**N2,N2-Dimethylguanosine**

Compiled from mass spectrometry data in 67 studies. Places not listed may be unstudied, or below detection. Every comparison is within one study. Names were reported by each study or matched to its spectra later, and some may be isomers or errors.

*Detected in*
- blood plasma (Homo sapiens); 14 studies
- blood serum (Homo sapiens); 10 studies
- urine (Homo sapiens); 6 studies
- blood serum (Mus musculus); 4 studies
- blood plasma (Mus musculus); 4 studies
- feces (Homo sapiens); 2 studies
- feces (Mus musculus); 2 studies
- heart (Mus musculus); 2 studies
- cecal contents (Mus musculus); 2 studies
- hippocampus (Rattus norvegicus); 2 studies
- blood plasma (Rattus norvegicus); 2 studies
- skeletal muscle (Bos taurus); 1 study
- MDCK cells (Canis lupus familiaris); 1 study
- head (Drosophila melanogaster); 1 study
- cultured cells (Eggerthella lenta); 1 study
- cultured cells (Fusobacterium nucleatum); 1 study
- blood serum (Homo sapiens with Plasmodium falciparum); 1 study
- liver (Homo sapiens); 1 study
- jejunum lumen (Homo sapiens); 1 study
- thyroid (Homo sapiens); 1 study
- fallopian tube epithelial cells (Homo sapiens); 1 study
- cerebrospinal fluid (Homo sapiens); 1 study
- HT-1080 cells (Homo sapiens); 1 study
- vitreous humor (Homo sapiens); 1 study
- IMR-90 cells (Homo sapiens); 1 study
- liver (Macaca fascicularis); 1 study
- blood serum (Macaca fascicularis); 1 study
- hepatic portal vein serum (Macaca fascicularis); 1 study
- cultured cells (Methanococcus maripaludis); 1 study
- blood plasma (Mus musculus with Plasmodium chabaudi); 1 study
- cecum (Mus musculus with Escherichia coli); 1 study
- cecum (Mus musculus); 1 study
- cecal contents (Mus musculus with Eggerthella lenta); 1 study
- large intestine contents (Mus musculus); 1 study
- large intestine contents (Mus musculus with Eggerthella lenta); 1 study
- small intestine contents (Mus musculus); 1 study
- small intestine contents (Mus musculus with Eggerthella lenta); 1 study
- cultured kidney cells (Mus musculus); 1 study
- colon mucosa (Mus musculus); 1 study
- proximal small intestine contents (Mus musculus); 1 study
- mid small intestine contents (Mus musculus); 1 study
- distal small intestine contents (Mus musculus); 1 study
- cerebral cortex (Mus musculus); 1 study
- flag leaf (Oryza sativa); 1 study
- leaf (Oryza sativa); 1 study
- fruit (Phoenix dactylifera); 1 study
- blood serum (Rattus norvegicus); 1 study
- cortex (Rattus norvegicus); 1 study
- hypothalamus (Rattus norvegicus); 1 study
- kidney (Rattus norvegicus); 1 study
- colon (Rattus norvegicus); 1 study
- ovary (Rattus norvegicus); 1 study
- small intestine (Rattus norvegicus); 1 study
- liver (Rattus norvegicus); 1 study
- edible part (Solanum lycopersicum); 1 study
- edible part (Solanum tuberosum); 1 study
- cultured cells (Thermococcus kodakarensis); 1 study
- cultured cells (Thermococcus sp. AM4); 1 study
- edible part (Zea mays); 1 study
- small intestine lumen (microbial community with Homo sapiens); 1 study
- feces (microbial community with Homo sapiens); 1 study

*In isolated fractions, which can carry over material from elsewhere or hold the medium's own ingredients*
- HT-29 cells, culture medium (Homo sapiens); 1 study
- Caco-2 cells, culture medium (Homo sapiens); 1 study
- cultured cells, mRNA-enriched RNA (Thermococcus sp. AM4); 1 study
- cultured cells, culture medium (Veillonella parvula); 1 study

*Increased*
- gallstone disease with Liver-Gallbladder Damp-Heat syndrome vs healthy [serum of adult humans with gallstone disease vs serum of adult humans]: 1.8-fold (n=28)
- amoxicillin vs vehicle [luminal contents of the cecum of C57BL/6 mice]: 48-fold (n=6)
- amoxicillin vs vehicle [luminal contents of the colon of C57BL/6 mice]: 41-fold (n=5)
- amoxicillin vs vehicle [luminal contents of the distal small intestine of C57BL/6 mice]: 6.6-fold (n=6)
- vegan diet vs omnivore diet [stool of healthy adult volunteers]: 3.1-fold (n=8)
- glial Ak1 knockdown vs control [heads of adult Drosophila melanogaster]: 3.1-fold (n=3)
- glial Ak1 knockdown vs no knockdown, both with neuronal alpha-synuclein [heads of adult Drosophila melanogaster]: 1.8-fold (n=3)
- LPS (1 mg/kg, 18 h) vs sham control [hearts of aged (24-month-old) male C57BL/6J mice]: 1.9-fold (n=5)
- amoxicillin vs vehicle [luminal contents of the mid small intestine of C57BL/6 mice]: 3.7-fold (n=6)

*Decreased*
- Plasmodium chabaudi infection vs uninfected [plasma of female NZO/HILtJ mice]: 1.6-fold (n=10)
- STZ plus high-fat diet (STAM) vs control at 7 weeks of age [serum of male C57BL/6 STAM-model mice at 7 weeks of age]: 1.7-fold (n=5)
- Altered Schaedler flora colonization vs germ-free [feces of adult male C57BL/6 mice]: 7600-fold (n=6)
- specific pathogen free microbiota vs germ-free [feces of adult male C57BL/6 mice]: 1700-fold (n=6)
- cystine deprivation vs complete medium [human HT1080 fibrosarcoma cells]: 1.6-fold (n=3)
- Exoc5 knockdown vs control [canine MDCK kidney cells]: 1.7-fold (n=6)